## Proteome changes in SK1 budding yeast after 10 h in sporulation medium (1 to 313 of 626)

Diploid SK1 Saccharomyces cerevisiae cells were induced to enter meiosis by transfer to sporulation medium. Whole-cell proteins at 10 h, when many cells have completed the meiotic divisions and are building spores, are compared with cells at the moment of transfer, by label-free SWATH mass spectrometry.

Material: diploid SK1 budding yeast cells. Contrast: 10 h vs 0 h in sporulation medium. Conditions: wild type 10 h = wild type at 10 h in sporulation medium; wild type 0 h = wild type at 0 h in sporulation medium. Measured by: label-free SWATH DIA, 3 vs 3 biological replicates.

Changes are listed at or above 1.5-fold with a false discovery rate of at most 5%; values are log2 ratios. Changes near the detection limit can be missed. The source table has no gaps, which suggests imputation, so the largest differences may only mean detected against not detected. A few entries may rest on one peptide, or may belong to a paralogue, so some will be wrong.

Of 2996 proteins tested, 366 were higher and 260 lower in “wild type 10 h” than in “wild type 0 h”.

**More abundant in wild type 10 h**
Gene	Protein name	Log2 ratio	Replicates agreeing	q
ADY2	Accumulation of dyads protein 2	+3.7	3/3	4e-06
SPS4	Sporulation-specific protein 4	+3.5	3/3	0.001
c("YLR300W		+3.0	3/3	0.0007
RRT5	Regulator of rDNA transcription protein 5	+2.6	3/3	0.0004
SPS2	Sporulation-specific protein 2	+2.6	3/3	0.0004
CDA2	Chitin deacetylase 2	+2.5	3/3	0.0004
YBR285W	Putative uncharacterized protein YBR285W	+2.5	3/3	0.04
SPO19	Sporulation-specific protein 19	+2.4	3/3	0.001
SGA1	Glucoamylase, intracellular sporulation-specific	+2.3	3/3	0.001
EMI2	Putative glucokinase-2	+2.2	3/3	0.0004
YDR461C-A	Uncharacterized protein YDR461C-A	+2.2	3/3	0.002
SPR2	Sorulation-regulated protein 2	+2.1	3/3	0.0008
DON1	Donuts protein 1	+2.1	3/3	0.001
INO1	Inositol-3-phosphate synthase	+2.1	3/3	4e-05
ROD1	Protein ROD1	+2.0	3/3	0.004
LDO45	Lipid droplet organization protein LDO45	+2.0	3/3	0.0004
SRC1	Inner nuclear membrane protein SRC1	+2.0	3/3	0.009
HSP150/PIR5/PIR3	Cell wall mannoprotein HSP150	+2.0	3/3	0.005
YHR202W	Uncharacterized protein YHR202W	+2.0	3/3	0.0004
FOX2	Peroxisomal hydratase-dehydrogenase-epimerase	+1.8	3/3	5e-05
LDS2	Outer spore wall protein LDS2	+1.8	3/3	0.0005
CDC10	Cell division control protein 10	+1.8	3/3	5e-05
ATG8	Autophagy-related protein 8	+1.8	3/3	0.001
YBL029C-A	UPF0768 protein YBL029C-A	+1.8	3/3	0.0005
c("YJL106W		+1.8	3/3	0.007
CTS2	Sporulation-specific chitinase 2	+1.7	3/3	0.0006
CIT3	Citrate synthase 3, mitochondrial	+1.7	3/3	0.0001
UBC5	Ubiquitin-conjugating enzyme E2-16 kDa	+1.7	3/3	0.002
c("YBL075C		+1.7	3/3	0.0004
SPS22	Sporulation-specific protein 22	+1.7	3/3	0.001
SPR1	Sporulation-specific glucan 1,3-beta-glucosidase	+1.7	3/3	0.001
c("YDL225W		+1.7	3/3	0.0009
CCW14	Covalently-linked cell wall protein 14	+1.6	3/3	0.001
DFG5	Mannan endo-1,6-alpha-mannosidase DFG5	+1.6	3/3	0.001
PNP1	Purine nucleoside phosphorylase	+1.6	3/3	0.0004
c("YDR218C		+1.6	3/3	0.004
c("YEL060C		+1.6	3/3	0.002
PHO8	Repressible alkaline phosphatase	+1.6	3/3	0.0004
CAR2	Ornithine aminotransferase	+1.6	3/3	0.0007
RRT12	Subtilase-type proteinase RRT12	+1.6	3/3	0.002
CDC3	Cell division control protein 3	+1.6	3/3	0.0002
YGL159W	Uncharacterized protein YGL159W	+1.6	3/3	0.0008
YUH1	Ubiquitin carboxyl-terminal hydrolase YUH1	+1.6	3/3	0.0004
DIT1	Spore wall maturation protein DIT1	+1.6	3/3	0.008
CAR1	Arginase	+1.6	3/3	0.0006
SPG4	Stationary phase protein 4	+1.5	3/3	0.001
SSO1	Protein SSO1	+1.5	3/3	0.0004
MEP2	Ammonium transporter MEP2	+1.5	3/3	0.05
c("YNL019C		+1.5	3/3	0.001
DCI1	Delta(3,5)-Delta(2,4)-dienoyl-CoA isomerase	+1.5	3/3	0.001
SPR28	Sporulation-regulated protein 28	+1.5	3/3	0.001
LDS1	Outer spore wall protein LDS1	+1.5	3/3	0.0007
BXI1	Bax inhibitor 1	+1.5	3/3	0.002
SRX1	Sulfiredoxin	+1.5	3/3	0.002
CTA1	Peroxisomal catalase A	+1.5	3/3	0.0009
NUS1	Dehydrodolichyl diphosphate synthase complex subunit NUS1	+1.5	3/3	0.0004
COX26	Cytochrome c oxidase subunit 26, mitochondrial	+1.5	3/3	0.02
GNA1	Glucosamine 6-phosphate N-acetyltransferase	+1.5	3/3	0.002
SWM1	Anaphase-promoting complex subunit SWM1	+1.5	3/3	0.005
GFA1	Glutamine--fructose-6-phosphate aminotransferase [isomerizing]	+1.5	3/3	0.0001
SPS19	Peroxisomal 2,4-dienoyl-CoA reductase SPS19 [(3E)-enoyl-CoA-producing]	+1.4	3/3	0.0002
YGR273C	Uncharacterized protein YGR273C	+1.4	3/3	0.003
ACS1	Acetyl-coenzyme A synthetase 1	+1.4	3/3	0.0004
TGL3	Triacylglycerol lipase 3	+1.4	3/3	0.002
YER010C	4-hydroxy-4-methyl-2-oxoglutarate aldolase	+1.4	3/3	0.001
POX1	Acyl-coenzyme A oxidase	+1.4	3/3	0.0001
YCK2	Casein kinase I homolog 2	+1.4	3/3	0.0003
YNL194C	Uncharacterized plasma membrane protein YNL194C	+1.4	3/3	0.0002
SRT1	Dehydrodolichyl diphosphate synthase complex subunit SRT1	+1.4	3/3	0.001
KRE9	Cell wall synthesis protein KRE9	+1.4	3/3	0.001
FMS1	Polyamine oxidase FMS1	+1.4	3/3	0.002
YKL107W	Uncharacterized oxidoreductase YKL107W	+1.4	3/3	0.0004
GAS4	1,3-beta-glucanosyltransferase GAS4	+1.4	3/3	0.0009
GIS1	Transcriptional activator/repressor GIS1	+1.4	3/3	0.002
ECM38	Glutathione hydrolase proenzyme	+1.4	3/3	0.0009
HOP2	Homologous-pairing protein 2	+1.4	3/3	0.002
c("YER123W		+1.3	3/3	0.005
CSC1	Calcium permeable stress-gated cation channel 1	+1.3	3/3	0.004
PRC1	Carboxypeptidase Y	+1.3	3/3	0.001
YGR266W	Uncharacterized protein YGR266W	+1.3	3/3	0.0007
ICL2	Mitochondrial 2-methylisocitrate lyase ICL2	+1.3	3/3	0.0003
RNY1	Ribonuclease T2-like	+1.3	3/3	0.001
RNH70	RNA exonuclease 1	+1.3	3/3	0.02
GDH3	NADP-specific glutamate dehydrogenase 2	+1.3	3/3	0.002
CWP1	Cell wall protein CWP1	+1.3	3/3	0.003
RNP1	Ribonucleoprotein 1	+1.3	3/3	0.001
GSC2	1,3-beta-glucan synthase component GSC2	+1.3	3/3	0.002
LEU1	3-isopropylmalate dehydratase	+1.3	3/3	0.0007
MFT1	THO complex subunit MFT1	+1.3	3/3	0.04
NCR1	NPC intracellular sterol transporter 1-related protein 1	+1.3	3/3	0.007
ATG7	Ubiquitin-like modifier-activating enzyme ATG7	+1.3	3/3	0.0006
TMA64	Translation machinery-associated protein 64	+1.3	3/3	0.002
CRP1	Cruciform DNA-recognizing protein 1	+1.2	3/3	0.0006
PRB1	Cerevisin	+1.2	3/3	0.008
CRR1	Probable glycosidase CRR1	+1.2	3/3	0.01
SPR3	Sporulation-regulated protein 3	+1.2	3/3	0.0006
FET5	Iron transport multicopper oxidase FET5	+1.2	3/3	0.0003
AMS1	Alpha-mannosidase	+1.2	3/3	0.002
ARE2	Sterol O-acyltransferase 2	+1.2	3/3	0.002
NCE102	Non-classical export protein 2	+1.2	3/3	0.0004
c("YGR127W		+1.2	3/3	0.002
CDD1	Cytidine deaminase	+1.2	3/3	0.01
LDO16	Lipid droplet organization protein LDO16	+1.2	3/3	0.001
c("Q0075		+1.2	3/3	0.002
YPR078C	Uncharacterized protein YPR078C	+1.2	3/3	0.004
PHR1	Deoxyribodipyrimidine photo-lyase, mitochondrial	+1.2	3/3	0.02
RGI2	Respiratory growth induced protein 2	+1.2	3/3	0.008
POT1	3-ketoacyl-CoA thiolase, peroxisomal	+1.2	3/3	0.002
SEC12	Guanine nucleotide-exchange factor SEC12	+1.2	3/3	0.001
HHO1	Histone H1	+1.2	3/3	0.001
CCC1	Protein CCC1	+1.1	3/3	0.0007
RFA2	Replication factor A protein 2	+1.1	3/3	0.001
ZPS1	Protein ZPS1	+1.1	3/3	0.005
c("YAL062W		+1.1	3/3	0.01
PTP1	Tyrosine-protein phosphatase 1	+1.1	3/3	0.04
HIM1	Protein HIM1	+1.1	3/3	0.004
ATG40	Autophagy-related protein 40	+1.1	3/3	0.004
c("YGR010W		+1.1	3/3	0.009
OPI3	Phosphatidyl-N-methylethanolamine N-methyltransferase	+1.1	3/3	0.01
SPC42	Spindle pole body component SPC42	+1.1	3/3	0.0004
PIR5	Cell wall protein PIR5	+1.1	3/3	0.01
MSI1	Histone-binding protein MSI1	+1.1	3/3	0.002
TUB1	Tubulin alpha-1 chain	+1.1	3/3	0.0007
IDS2	IME2-dependent-signaling protein	+1.1	3/3	0.004
c("YIL013C		+1.1	3/3	0.006
TUB4	Tubulin gamma chain	+1.1	3/3	0.03
ATG27	Autophagy-related protein 27	+1.1	3/3	0.002
MRX3	MIOREX complex component 3	+1.1	3/3	0.02
KHA1	K(+)/H(+) antiporter 1	+1.1	3/3	0.002
c("YDR177W		+1.1	3/3	0.006
PDR11	ATP-dependent permease PDR11	+1.1	3/3	0.002
CPR2	Peptidyl-prolyl cis-trans isomerase B	+1.1	3/3	0.004
UFD1	Ubiquitin fusion degradation protein 1	+1.1	3/3	0.0004
SOL1	6-phosphogluconolactonase-like protein 1	+1.1	3/3	0.01
HEF3	Elongation factor 3B	+1.1	3/3	0.0004
ENA2	Sodium/potassium exporting P-type ATPase 2	+1.1	3/3	0.004
TUB2	Tubulin beta chain	+1.0	3/3	0.0004
MRP8	Uncharacterized protein MRP8	+1.0	3/3	0.007
ABF2	ARS-binding factor 2, mitochondrial	+1.0	3/3	0.0009
HST2	NAD-dependent protein deacetylase HST2	+1.0	3/3	0.01
HTZ1	Histone H2A.Z	+1.0	3/3	0.001
RFA3	Replication factor A protein 3	+1.0	3/3	0.002
PDE1	3',5'-cyclic-nucleotide phosphodiesterase 1	+1.0	3/3	0.005
GCV1	Aminomethyltransferase, mitochondrial	+1.0	3/3	0.001
HYM1	Protein HYM1	+1.0	3/3	0.002
SNA2	Protein SNA2	+1.0	3/3	0.003
YAT2	Carnitine O-acetyltransferase YAT2	+1.0	3/3	0.006
RTT103	Regulator of Ty1 transposition protein 103	+1.0	3/3	0.01
GAT4	Protein GAT4	+1.0	3/3	0.009
YPR027C	Uncharacterized membrane protein YPR027C	+1.0	3/3	0.002
SNF12	Transcription regulatory protein SNF12	+1.0	3/3	0.03
c("YKL091C		+1.0	3/3	0.002
PCT1	Choline-phosphate cytidylyltransferase	+1.0	3/3	0.008
PDH1	Probable 2-methylcitrate dehydratase	+1.0	3/3	0.001
PDR17	Phosphatidylinositol transfer protein PDR17	+1.0	3/3	0.02
GPA2	Guanine nucleotide-binding protein alpha-2 subunit	+1.0	3/3	0.001
YLR225C	Uncharacterized SVF1-like protein YLR225C	+1.0	3/3	0.002

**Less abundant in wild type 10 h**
Id	Protein	Log2 ratio	Replicates agreeing	q
YRO2	Protein YRO2	-3.6	3/3	0.0004
c("YDR495C		-2.4	3/3	0.006
CHA1	Catabolic L-serine/threonine dehydratase	-2.4	3/3	0.0001
ERG3	Delta(7)-sterol 5(6)-desaturase ERG3	-2.4	3/3	0.0003
ARO10	Transaminated amino acid decarboxylase	-2.2	3/3	3e-05
CTR3	Copper transport protein CTR3	-2.2	3/3	0.01
CYC3	Holocytochrome-c synthase	-2.1	3/3	0.0001
CTR1	Copper transport protein CTR1	-1.9	3/3	0.0005
ACS2	Acetyl-coenzyme A synthetase 2	-1.8	3/3	5e-05
LSO1	Protein LSO1	-1.6	3/3	0.002
ARO9	Aromatic amino acid aminotransferase 2	-1.6	3/3	0.0001
YLR307C-A	Uncharacterized protein YLR307C-A	-1.5	3/3	0.001
LYS20	Homocitrate synthase, cytosolic isozyme	-1.5	3/3	0.0003
ALD6	Magnesium-activated aldehyde dehydrogenase, cytosolic	-1.4	3/3	0.0001
STF2	ATPase-stabilizing factor 15 kDa protein	-1.4	3/3	0.005
YDR115W	Large ribosomal subunit protein bL34m	-1.4	3/3	0.001
GPP1	Glycerol-1-phosphate phosphohydrolase 1	-1.4	3/3	0.004
NCE103	Carbonic anhydrase	-1.4	3/3	0.002
c("YBR043C		-1.4	3/3	0.02
VPS33	Vacuolar protein sorting-associated protein 33	-1.4	3/3	0.02
SRO9	RNA-binding protein SRO9	-1.4	3/3	0.002
MRP7	Large ribosomal subunit protein bL27m	-1.3	3/3	0.0005
SWS2	Small ribosomal subunit protein uS13m	-1.3	3/3	0.006
TY1B-OL/TY1A-OR/TY1B-OR/…	Transposon Ty1-OL Gag-Pol polyprotein	-1.3	3/3	0.002
YDR286C	Glutaredoxin-like protein YDR286C	-1.3	3/3	0.003
GDH2	NAD-specific glutamate dehydrogenase	-1.3	3/3	0.0004
MRS4	Mitochondrial RNA-splicing protein MRS4	-1.3	3/3	0.0009
ECM19	Protein ECM19	-1.3	3/3	0.001
DLD3	D-2-hydroxyglutarate--pyruvate transhydrogenase DLD3	-1.3	3/3	0.002
MRPL39	Large ribosomal subunit protein bL33m	-1.3	3/3	0.0006
YLR363W-A	Uncharacterized protein YLR363W-A	-1.3	3/3	0.01
TY1B-NL2/TY1A-OL/TY1B-OL/…	Transposon Ty1-NL2 Gag-Pol polyprotein	-1.2	3/3	0.0004
c("YEL070W		-1.2	3/3	0.001
FTR1	Plasma membrane iron permease	-1.2	3/3	0.002
SRP40	Suppressor protein SRP40	-1.2	3/3	0.01
YEF3	Elongation factor 3A	-1.2	3/3	0.0004
LTP1	Low molecular weight phosphotyrosine protein phosphatase	-1.2	3/3	0.002
c("YDR406W		-1.2	3/3	0.005
MRP21	Small ribosomal subunit protein bS21m	-1.2	3/3	0.0007
MRPL24	Large ribosomal subunit protein bL28m	-1.2	3/3	0.001
CMC2	COX assembly mitochondrial protein 2	-1.2	3/3	0.003
RPS21B	Small ribosomal subunit protein eS21B	-1.2	3/3	0.009
TAT1	Valine/tyrosine/tryptophan amino-acid permease 1	-1.1	3/3	0.02
ELC1	Elongin-C	-1.1	3/3	0.01
MRPS12	Small ribosomal subunit protein uS12m	-1.1	3/3	0.003
RSM28	Small ribosomal subunit protein mS46	-1.1	3/3	0.001
IMG2	Large ribosomal subunit protein mL49	-1.1	3/3	0.001
MRPL20	Large ribosomal subunit protein mL58	-1.1	3/3	0.002
RIB1	GTP cyclohydrolase-2	-1.1	3/3	0.04
MRPL3	Large ribosomal subunit protein mL44	-1.1	3/3	0.001
MLC2	Myosin light chain 2	-1.1	3/3	0.006
HXT2	High-affinity glucose transporter HXT2	-1.1	3/3	0.001
PMT7	Probable dolichyl-phosphate-mannose--protein mannosyltransferase 7	-1.1	3/3	0.03
UBX7	UBX domain-containing protein 7	-1.0	3/3	0.006
FSH1	Family of serine hydrolases 1	-1.0	3/3	0.0006
APL6	AP-3 complex subunit beta	-1.0	3/3	0.04
HMX1	Heme-binding protein HMX1	-1.0	3/3	0.001
c("YBR068C		-1.0	3/3	0.03
c("YER062C		-1.0	3/3	0.007
RSM19	Small ribosomal subunit protein uS19m	-1.0	3/3	0.002
ADR1	Regulatory protein ADR1	-1.0	3/3	0.02
TIM10	Mitochondrial import inner membrane translocase subunit TIM10	-1.0	3/3	0.008
SMY2	Protein SMY2	-1.0	3/3	0.003
SHY1	Cytochrome oxidase assembly protein SHY1	-1.0	3/3	0.007
MSP1	Outer mitochondrial transmembrane helix translocase	-1.0	3/3	0.002
JEN1	Carboxylic acid transporter protein homolog	-1.0	3/3	0.02
MRPS35	Small ribosomal subunit protein mS45	-1.0	3/3	0.001
MRPL44	Large ribosomal subunit protein mL53	-1.0	3/3	0.001
MRP17	Small ribosomal subunit protein bS6m	-0.9	3/3	0.006
RCF2	Respiratory supercomplex factor 2, mitochondrial	-0.9	3/3	0.02
COA4	Cytochrome oxidase assembly factor 4	-0.9	3/3	0.03
MRPL28	Large ribosomal subunit protein mL40	-0.9	3/3	0.004
MRPL51	Large ribosomal subunit protein mL43	-0.9	3/3	0.002
MRPL10	Large ribosomal subunit protein uL15m	-0.9	3/3	0.001
TPS2	Trehalose-phosphatase	-0.9	3/3	0.001
MRPL1	Large ribosomal subunit protein uL1m	-0.9	3/3	0.001
ATP12	Protein ATP12, mitochondrial	-0.9	3/3	0.004
RSN1	Uncharacterized protein RSN1	-0.9	3/3	0.02
MRPL31	Large ribosomal subunit protein mL60	-0.9	3/3	0.02
MRPS28	Small ribosomal subunit protein uS15m	-0.9	3/3	0.001
c("YLR264W		-0.9	3/3	0.02
MDM35	Mitochondrial distribution and morphology protein 35	-0.9	3/3	0.01
TIM23	Mitochondrial import inner membrane translocase subunit TIM23	-0.9	3/3	0.004
RSM24	Small ribosomal subunit protein mS35	-0.9	3/3	0.004
MRPL9	Large ribosomal subunit protein uL3m	-0.9	3/3	0.005
MET10	Sulfite reductase [NADPH] flavoprotein component	-0.9	3/3	0.009
RPL16B	Large ribosomal subunit protein uL13B	-0.9	3/3	0.01
OLE1	Acyl-CoA desaturase 1	-0.9	3/3	0.002
DBP3	ATP-dependent RNA helicase DBP3	-0.9	3/3	0.001
IMG1	Large ribosomal subunit protein bL19m	-0.8	3/3	0.002
MRPS18	Small ribosomal subunit protein uS11m	-0.8	3/3	0.001
MRP51	Small ribosomal subunit protein bS1m	-0.8	3/3	0.002
AIF1	Apoptosis-inducing factor 1	-0.8	3/3	0.006
NSR1	Nuclear localization sequence-binding protein	-0.8	3/3	0.006
GSH1	Glutamate--cysteine ligase	-0.8	3/3	0.02
MIR1	Mitochondrial phosphate carrier protein	-0.8	3/3	0.004
c("YDR385W		-0.8	3/3	0.003
MRPL15	Large ribosomal subunit protein mL57	-0.8	3/3	0.004
MRP1	Small ribosomal subunit protein mS43	-0.8	3/3	0.002
RSM23	Small ribosomal subunit protein mS29	-0.8	3/3	0.003
CTS1	Endochitinase	-0.8	3/3	0.007
MRPL8	Large ribosomal subunit protein bL17m	-0.8	3/3	0.002
DBP2	ATP-dependent RNA helicase DBP2	-0.8	3/3	0.001
c("YLR249W		-0.8	3/3	0.003
ATP10	Mitochondrial ATPase complex subunit ATP10	-0.8	3/3	0.01
MAM33	Mitochondrial acidic protein MAM33	-0.8	3/3	0.004
RSM18	Small ribosomal subunit protein bS18m	-0.8	3/3	0.005
MSF1	Phenylalanine--tRNA ligase, mitochondrial	-0.8	3/3	0.007
CYT2	Holocytochrome-c1 synthase	-0.8	3/3	0.003
c("YFL034C-A		-0.8	3/3	0.02
RML2	Large ribosomal subunit protein uL2m	-0.8	3/3	0.01
MRPS5	Small ribosomal subunit protein uS5m	-0.8	3/3	0.003
MRPL16	Large ribosomal subunit protein uL16m	-0.8	3/3	0.02
c("YBR054W		-0.8	3/3	0.03
MIX17	Mitochondrial intermembrane space cysteine motif-containing protein MIX17	-0.8	3/3	0.03
MEF1	Elongation factor G, mitochondrial	-0.8	3/3	0.002
FYV4	Small ribosomal subunit protein mS41	-0.8	3/3	0.005
MRP13	Small ribosomal subunit protein mS27	-0.8	3/3	0.05
c("YJR094W-A		-0.8	3/3	0.002
MRP2	Small ribosomal subunit protein uS14m	-0.8	3/3	0.01
MRPL49	Large ribosomal subunit protein bL21m	-0.8	3/3	0.004
HSP10	10 kDa heat shock protein, mitochondrial	-0.8	3/3	0.01
ATP20	ATP synthase subunit g, mitochondrial	-0.8	3/3	0.003
MAE1	NAD-dependent malic enzyme, mitochondrial	-0.8	3/3	0.003
MRP20	Large ribosomal subunit protein uL23m	-0.8	3/3	0.002
c("YBL027W		-0.8	3/3	0.006
ALT1	Alanine aminotransferase, mitochondrial	-0.8	3/3	0.002
RSM25	Small ribosomal subunit protein mS23	-0.8	3/3	0.008
PET123	Small ribosomal subunit protein mS26	-0.8	3/3	0.001
TIM50	Mitochondrial import inner membrane translocase subunit TIM50	-0.8	3/3	0.003
RSM7	Small ribosomal subunit protein uS7m	-0.8	3/3	0.003
MRPL23	Large ribosomal subunit protein uL13m	-0.8	3/3	0.02
RPL32	Large ribosomal subunit protein eL32	-0.8	3/3	0.004
c("YMR242C		-0.8	3/3	0.01
c("YER056C-A		-0.8	3/3	0.007
YML6	Large ribosomal subunit protein uL4m	-0.8	3/3	0.003
MRPL32	Large ribosomal subunit protein bL32m	-0.7	3/3	0.02
RPP2B	Large ribosomal subunit protein P2B	-0.7	3/3	0.02
c("YLR097C		-0.7	3/3	0.02
ARI1	NADPH-dependent aldehyde reductase ARI1	-0.7	3/3	0.007
ALO1	D-arabinono-1,4-lactone oxidase	-0.7	3/3	0.008
COQ1	Hexaprenyl pyrophosphate synthase, mitochondrial	-0.7	3/3	0.008
YGR021W	Probable transcriptional regulatory protein HAH1	-0.7	3/3	0.004
RRP3	ATP-dependent rRNA helicase RRP3	-0.7	3/3	0.006
YFH1	Frataxin homolog, mitochondrial	-0.7	3/3	0.01
MRPL33	Large ribosomal subunit protein uL30m	-0.7	3/3	0.008
YAH1	Adrenodoxin homolog, mitochondrial	-0.7	3/3	0.01
ATP6	ATP synthase subunit a	-0.7	3/3	0.006
YPR010C-A	UPF0495 protein YPR010C-A	-0.7	3/3	0.02
RPL33A	Large ribosomal subunit protein eL33A	-0.7	3/3	0.006
SPB1	27S pre-rRNA (guanosine(2922)-2'-O)-methyltransferase	-0.7	3/3	0.02
c("YNL185C		-0.7	3/3	0.01
MRPL40	Large ribosomal subunit protein uL24m	-0.7	3/3	0.006
RSM10	Small ribosomal subunit protein uS10m	-0.7	3/3	0.01
RPL9A	Large ribosomal subunit protein uL6A	-0.7	3/3	0.005
YHB1	Flavohemoprotein	-0.7	3/3	0.002

Many higher proteins belong to spore formation: the sporulation proteins SPS2 and SPS4, the outer spore wall protein LDS2, the chitin deacetylase CDA2, the chitinase CTS2, the glucoamylase SGA1 and the prospore membrane protein DON1. Several mitochondrial ribosomal proteins are lower. By 10 h the culture is a mixture of stages, so changes partly reflect shifting proportions of cells in each stage.